== Guanine nucleotide-binding protein subunit alpha-12 (GNA12), Homo sapiens ==

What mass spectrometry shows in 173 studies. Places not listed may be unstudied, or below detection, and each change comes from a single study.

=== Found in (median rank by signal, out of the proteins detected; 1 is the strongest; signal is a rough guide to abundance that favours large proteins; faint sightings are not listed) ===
placenta	#42 of 2500 (1 study)
parietal cortex	#62 of 3700 (1 study)
anus	#60 of 2600 (1 study)
occipital cortex	#79 of 3800 (1 study)
medulla oblongata	#130 of 2900 (1 study)
differentiated neurons	#170 of 3200 (1 study)
appendix	#160 of 2000 (1 study)
neuroepithelial stem cells	#220 of 3200 (1 study)
adrenal gland	#250 of 3600 (1 study)
chorionic villi	#240 of 1500 (1 study)
endometrium	#720 of 4000 (1 study)
KCNR cells	#1100 of 8700 (1 study)
perirhinal cortex	#850 of 4900 (1 study)
Mast97 cells	#1100 of 8700 (1 study)
MAST109 cells	#1300 of 8700 (1 study)
iPSC-derived neural stem cells (Homo sapiens with Dengue virus)	#580 of 1500 (1 study)
iPSC-derived neural stem cells	#670 of 1500 (1 study)
iPSC-derived neural stem cells (Homo sapiens with Zika virus)	#800 of 1500 (1 study)
leukemic stem/progenitor cells	#1900 of 7800 (1 study)
mobilized peripheral blood CD34+ cells	#2200 of 8300 (1 study)
urinary bladder	#990 of 1600 (1 study)
synovial membrane	#2200 of 7000 (1 study)
iPSC-derived astrocytes (Homo sapiens with JC polyomavirus)	#2400 of 7600 (1 study)
mesangial cells	#2500 of 6800 (1 study)
brainstem	#1900 of 4000 (1 study)
testis	#1400 of 2000 (1 study)
germinal vesicle oocytes	#2500 of 6000 (1 study)
soleus muscle	#2400 of 5800 (1 study)
HaCaT cells	#2500 of 5800 (1 study)
HaCaT cells (Homo sapiens with Human alphaherpesvirus 1)	#2500 of 5800 (1 study)
cortical organoids	#1900 of 3400 (1 study)
HMC3 cells	#3000 of 8200 (1 study)
brain microvascular endothelial cells	#2700 of 6300 (2 studies, 610 to 4800)
brain	#2800 of 6300 (1 study)
HFFF-TERT fibroblasts	#3000 of 7000 (1 study)
valve interstitial cells	#3200 of 7600 (1 study)
MRC-5 cells	#2900 of 5900 (1 study)
temporal artery	#2500 of 4200 (1 study)
MRC-5 cells (Homo sapiens with Simian adenovirus Y25 with Severe acute respiratory syndrome coronavirus 2)	#3000 of 5900 (1 study)
olfactory bulb	#2200 of 3300 (1 study)
U2OS cells	#3400 of 7400 (7 studies, 1800 to 5400)
PANC-1 cells	#3500 of 7800 (3 studies, 3400 to 5200)
iPSC-derived dopaminergic neurons	#3700 of 8800 (1 study)
renal proximal tubular epithelial cells (Homo sapiens with BK polyomavirus)	#3500 of 7500 (1 study)
white matter	#2600 of 4100 (2 studies, 950 to 4200)
LM2 cells	#3500 of 7400 (1 study)
craniopharyngioma	#3000 of 5300 (1 study)
IMR-90 cells	#3500 of 7500 (1 study)
SEM cells	#3700 of 8100 (1 study)
renal proximal tubular epithelial cells	#3600 of 7500 (1 study)
PSN1 cells	#3900 of 8900 (1 study)
glioblastoma	#3800 of 8300 (2 studies, 3100 to 4500)
HFFF-TERT fibroblasts (Homo sapiens with Vaccinia virus)	#3500 of 7200 (1 study)
thoracic aorta	#3500 of 6800 (1 study)
cholangiocytes	#3600 of 7500 (1 study)
HFFF2 cells	#3500 of 6700 (1 study)
kidney tubular epithelial cells	#4100 of 9200 (1 study)
substantia nigra	#3100 of 5200 (1 study)
dermal microvascular endothelial cells	#3500 of 6500 (1 study)
induced neurons	#3900 of 7800 (2 studies, 1700 to 6000)
mesenchymal stem cells	#3500 of 6300 (1 study)
SH-SY5Y cells	#4300 of 9400 (5 studies, 780 to 6400)
Calu-3 cells	#3900 of 7400 (1 study)
HEK293 cells	#4500 of 9900 (2 studies, 2700 to 6300)
temporal cortex	#3200 of 4800 (2 studies, 2800 to 3600)
telencephalic organoids	#3600 of 5900 (1 study)
fibroblasts (Homo sapiens with Murine respirovirus)	#4000 of 7300 (1 study)
GP2d cells	#3800 of 6700 (1 study)
iPSC-derived neural cells	#4300 of 8300 (1 study)
GAMG cells	#3900 of 7000 (2 studies, 3600 to 4300)
fibroblasts	#4100 of 7300 (3 studies, 3100 to 4200)
cerebral cortex	#3500 of 5500 (1 study)
embryonic stem cells	#4600 of 9300 (2 studies, 3700 to 5500)
granulosa cells	#3600 of 5700 (1 study)
glioma stem cells	#4400 of 8500 (2 studies, 2400 to 6500)
proximal tubular epithelial cells	#3800 of 6400 (1 study)
ARPE-19 cells	#4400 of 8300 (1 study)
N/TERT-1 keratinocytes	#4100 of 6900 (1 study)
SK-MEL-28 cells	#5100 of 11000 (1 study)
melanoma cells	#4300 of 7400 (1 study)
Hs 578T cells	#3800 of 5800 (1 study)
prefrontal cortex	#4600 of 8500 (1 study)
Huh7 cells	#5000 of 9800 (3 studies, 3500 to 5000)
urothelial cells (Homo sapiens with BK polyomavirus)	#4300 of 7500 (1 study)
Calu-3 cells (Homo sapiens with Severe acute respiratory syndrome coronavirus 2)	#4300 of 7400 (2 studies, 4100 to 4600)
hippocampal graft (Homo sapiens with Mus musculus)	#4400 of 7600 (1 study)
urothelial cells	#4400 of 7500 (1 study)
THP-1 macrophages (Homo sapiens with Vaccinia virus)	#4300 of 7200 (1 study)
Caco-2 cells	#4400 of 7400 (1 study)
THP-1 macrophages	#4300 of 7100 (1 study)
SNU-C5 cells (Homo sapiens with Escherichia coli)	#4900 of 9100 (1 study)
Caco-2 cells (Homo sapiens with Severe acute respiratory syndrome coronavirus 2)	#4400 of 7400 (1 study)
SUM159PT cells	#4000 of 5800 (2 studies, 3500 to 4400)
hTERT RPE-1 cells	#4600 of 7800 (2 studies, 3600 to 5600)
SNU-C5 cells	#4700 of 8000 (1 study)
cerebral organoids	#4600 of 7700 (2 studies, 3900 to 5300)
transplanted colon organoids	#4400 of 6700 (1 study)
2-cell embryo	#4200 of 6100 (1 study)
SNU-423 cells	#4400 of 6600 (1 study)
A-498 cells	#4700 of 7400 (1 study)
PC-3 cells	#5200 of 9000 (1 study)
MDA-MB-231 cells	#5300 of 9400 (3 studies, 3600 to 6700)
induced pluripotent stem cells	#4900 of 7900 (4 studies, 4700 to 6000)
iPSC-derived neuronal cells	#4900 of 7600 (1 study)
microglia	#4700 of 7200 (1 study)
TIG-3 cells	#4600 of 6700 (1 study)
BT-549 cells	#4900 of 7500 (1 study)
articular chondrocytes	#4800 of 7200 (1 study)
MCF-7 cells	#4900 of 7700 (4 studies, 1200 to 5900)
BT-20 cells	#5100 of 8100 (1 study)
medulloblastoma	#5100 of 8200 (1 study)
1321N1 cells	#5900 of 11000 (1 study)
A549 cells	#5200 of 8100 (5 studies, 2700 to 6500)
medulloblastoma tumor	#5200 of 8300 (1 study)
fibroblasts (Homo sapiens with Human betaherpesvirus 5)	#4800 of 6900 (1 study)
Huh7 cells (Homo sapiens with Severe acute respiratory syndrome coronavirus 2)	#5000 of 7600 (1 study)
lung	#5400 of 8800 (3 studies, 190 to 6000)
TT cells	#5200 of 8100 (1 study)
foreskin fibroblasts	#4900 of 7200 (1 study)
HFFF-TERT fibroblasts (Homo sapiens with human cytomegalovirus)	#5000 of 7300 (1 study)
HT-1080 cells	#5600 of 8900 (1 study)
embryoid bodies	#5800 of 9500 (1 study)
NCI-H1975 cells	#5300 of 7900 (1 study)
22Rv1 cells	#5100 of 7300 (1 study)
lentoid bodies	#5600 of 8700 (1 study)
iPSC-derived cardiomyocytes	#6300 of 11000 (1 study)
MCF10A cells	#5500 of 8300 (2 studies, 4800 to 6200)
HepG2 cells	#5500 of 8200 (6 studies, 540 to 5600)
LPS141 cells	#5600 of 8200 (1 study)
BLM cells	#5400 of 7700 (1 study)
NCI-H660 cells	#6000 of 9500 (1 study)
Flp-In T-REx 293 cells	#5700 of 8300 (1 study)
prostate cancer cells	#6100 of 9600 (1 study)
LS180 cells	#6600 of 11000 (1 study)
blood outgrowth endothelial cells	#5800 of 8300 (1 study)

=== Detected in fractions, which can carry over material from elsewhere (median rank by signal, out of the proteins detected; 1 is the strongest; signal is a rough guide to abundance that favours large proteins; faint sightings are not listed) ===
middle frontal gyrus, membranes	#58 of 1700 (1 study)
amniotic fluid, extracellular vesicles	#83 of 3400 (1 study)
NCCIT cells, membranes	#290 of 3400 (1 study)
PANC-1 cells, extracellular vesicles	#410 of 2500 (1 study)
spinal cord, synaptoneurosomes	#1300 of 5500 (1 study)

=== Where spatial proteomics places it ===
plasma membrane	U2OS cells, iNeurons, A549 cells
cytoplasm	MRC-5 cells

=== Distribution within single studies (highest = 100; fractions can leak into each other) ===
thyroid cancer cells 100, central nervous system cancer cell lines 86, biliary tract cancer cell lines 76, kidney cancer cell lines 62, down to haematopoietic and lymphoid cancer cell lines 30
HCC1187 cells 100, BT-549 cells 75, SK-BR-3 cells 70, HCC1569 cells 55, down to LCC2 cells 31
MDA-MB-157 cells 100, HCC38 cells 67, BT-20 cells 61, MCF7 cells 53, down to T47D cells 22
MDA-MB-453 cells 100, BT-549 cells 95, MDA-MB-231 cells 81, HCC1937 cells 72, down to SUM185PE cells 50
COG-LL-402h cells 100, NALM-16 cells 78, MHH-CALL-4 cells 77, COG-LL-394h cells 75, down to MOLT-4 cells 17
adipocytes 100, stromal vascular fraction 45
U2OS cells 100, RPE1 cells 76, HCT116 cells 35, HEK293T cells 30
SNU-387 cells 100, PH5CH hepatocytes 97, HLE cells 47, SNU-182 cells 45, down to Huh7 cells 11
SNU-387 cells 100, PH5CH cells 98, PH5CH-LTm cells 84, HLE cells 48, down to Huh7 cells 11
fractions of MDA-MB-231 cells: small extracellular vesicles 100, motile vesicles 72, blebbisomes 61, large extracellular vesicles 39

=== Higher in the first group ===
day 70 vs day 0 of differentiation [human cerebral organoids derived from stem cells]: 1.7× (n=4)
STM METTL3 inhibitor vs DMSO [cultured human cells]: 1.3× (n=4)
60 days of differentiation vs undifferentiated stem cells [human neocortex-derived neuroepithelial stem cell cultures]: 2.2× (n=3)
90 days of differentiation vs undifferentiated stem cells [human neocortex-derived neuroepithelial stem cell cultures]: 2.3× (n=3)
120 days of differentiation vs undifferentiated stem cells [human neocortex-derived neuroepithelial stem cell cultures]: 2.4× (n=2)
embryoid body differentiation vs undifferentiated stem cells [embryoid bodies differentiated from human HS980 embryonic stem cells vs human HS980 embryonic stem cells]: 1.3× (n=3)
MG132 (from 2 h after infection) vs no MG132, in vaccinia virus infection at 12 h [human HFFF-TERT fibroblasts]: 1.4× (n=3)
CD44 siRNA knockdown vs control [human Hs578T breast cancer cells]: 1.3× (n=3)
Ngn2-induced neurons (18 days) vs hiPSCs [human hiPSC-derived Ngn2-induced neurons vs human hiPSCs]: 2.7× (n=2)
day 60 vs day 5 of maturation, cTnC D65A mutant [human iPSC-derived cardiomyocytes]: 7.8× (n=3)
passage 0 vs day 17 of differentiation [human induced pluripotent stem cells differentiated into keratinocytes in culture]: 1.6× (n=5)
day 11 of differentiation vs day 0 iPSCs [human Ff-I01 iPSCs differentiated into hepatocyte-like cells in 2D culture]: 1.8× (n=3)
day 13 of differentiation vs day 0 iPSCs [human Ff-I01 iPSCs differentiated into hepatocyte-like cells in 2D culture]: 2.5× (n=3)
day 17 of differentiation vs day 0 iPSCs [human Ff-I01 iPSCs differentiated into hepatocyte-like cells in 2D culture]: 3× (n=2)
day 21 of differentiation vs day 0 iPSCs [human Ff-I01 iPSCs differentiated into hepatocyte-like cells in 2D culture]: 2.4× (n=3)
pitavastatin (24 h) vs DMSO [human K029A melanoma cells]: 1.4× (n=3)
chronic BRAF-inhibitor resistant vs parental, both DMSO-treated [human K029A melanoma cells]: 1.6× (n=3)
long-term estrogen-deprived (LTED) cells in their own estrogen-free medium vs parental cells in normal medium [human MCF7 breast cancer cells]: 1.5× (n=3)
radioresistant vs parental (radiosensitive) [human MDA-MB-231 triple-negative breast cancer cells]: 2.1× (n=3)
CTCF degradation by IAA (48 h) vs untreated [human SEM B-cell acute lymphoblastic leukemia cells carrying an auxin-inducible degron on CTCF]: 1.4× (n=3)
retinoic acid in 10% FBS for 6 days vs undifferentiated [human SH-SY5Y neuroblastoma cells]: 3.5× (n=3)
retinoic acid then retinoic acid plus TPA in 10% FBS for 6 days vs undifferentiated [human SH-SY5Y neuroblastoma cells]: 2× (n=3)
retinoic acid in 3% FBS for 6 days vs undifferentiated [human SH-SY5Y neuroblastoma cells]: 3.6× (n=3)
semantic dementia vs non-demented controls [laser-microdissected grey matter of temporal cortex from human post-mortem brain]: 1.6× (n=22)

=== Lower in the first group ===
term vs second trimester gestation [extracellular vesicles isolated from human amniotic fluid]: 4× (n=6)
EBV infection (2 days) vs uninfected [primary B cells isolated from human peripheral blood and cultured]: 1.5× (n=3)
EBV infection (4 days) vs uninfected [primary B cells isolated from human peripheral blood and cultured]: 1.8× (n=3)
EBV infection (7 days) vs uninfected [primary B cells isolated from human peripheral blood and cultured]: 1.5× (n=3)
EBV infection (14 days) vs uninfected [primary B cells isolated from human peripheral blood and cultured]: 1.7× (n=3)
EBV infection (28 days) vs uninfected [primary B cells isolated from human peripheral blood and cultured]: 2.1× (n=3)
triple-negative breast tumor vs matched adjacent non-tumor tissue [surgically resected breast tissue from patients with triple-negative breast cancer]: 1.8× (n=9)
embryoid bodies vs iPSCs [embryoid bodies differentiated from human hi12 iPSCs vs human hi12 induced pluripotent stem cells]: 1.4× (n=3)
doxycycline-induced SPG7 E409Q vs uninduced (DMSO) [human HEK cells with inducible His-tagged SPG7]: 1.6× (n=5)
diclofenac vs DMSO vehicle [human HepG2 hepatoma cells]: 2.1× (n=3)
day 7 of neuronal induction vs undifferentiated iPSCs [human iPSC-derived cells carrying doxycycline-inducible NGN2, cultured feeder-free]: 2.3× (n=3)
100 nM crenolanib vs DMSO control [extracellular vesicles secreted by human MOLM-14 acute myeloid leukemia cells]: 1.7× (n=3)
10 nM crenolanib plus 50 nM HPI-1 vs DMSO control [extracellular vesicles secreted by human MOLM-14 acute myeloid leukemia cells]: 1.6× (n=3)
vvDD-IL2 vaccinia virus infection vs mock [human PANC-1 pancreatic carcinoma cells]: 1.6× (n=4)
compound T (48 h) vs DMSO [human PC3 cells]: 1.6× (n=3)
Sertoli cell only syndrome vs obstructive azoospermia with normal spermatogenesis [formalin-fixed paraffin-embedded testis biopsies from men with azoospermia]: 1.6× (n=9)

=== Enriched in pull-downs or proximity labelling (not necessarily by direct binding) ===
CD9-TurboID vs cytosolic TurboID, 240 min biotin [streptavidin pull-downs of biotinylated proteins from CD9-knockout human A549 lung epithelial cells]: quantified only in CD9 uninfected 240 min (n=3)
LYN-miniTurbo pull-down vs GFP-miniTurbo, both DMSO [streptavidin pull-downs of miniTurbo proximity labelling in human Flp-In T-REx 293 cells]: 11× (n=3)

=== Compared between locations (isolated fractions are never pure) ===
late vs early endosomes, infected without amphotericin B [Homo sapiens A549 cells]: 1.6× lower (n=3)
primary adipocytes vs stromal vascular fraction [Homo sapiens]: 2.3× higher (n=7)
nuclear vs cytoplasmic fraction, mock-infected [Homo sapiens foreskin fibroblasts]: 2× higher (n=3)
HepG2 cells vs PH5CH hepatocytes [Homo sapiens]: 2.4× lower (n=3)
HLE cells vs PH5CH hepatocytes [Homo sapiens]: 1.8× lower (n=3)
100,000 g pellet vs 10,000 g pellet [extracellular vesicles from conditioned medium of human Jurkat cells]: 2× higher (n=3)
extracellular vesicles vs whole cell lysate [Homo sapiens trophectoderm stem cells]: quantified only in EVs (n=6)

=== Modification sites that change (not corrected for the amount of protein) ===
S40 phosphorylation (Q03113): 10% serum (10 min) vs untreated [human ML-1 cells]: 2.4× higher (n=4)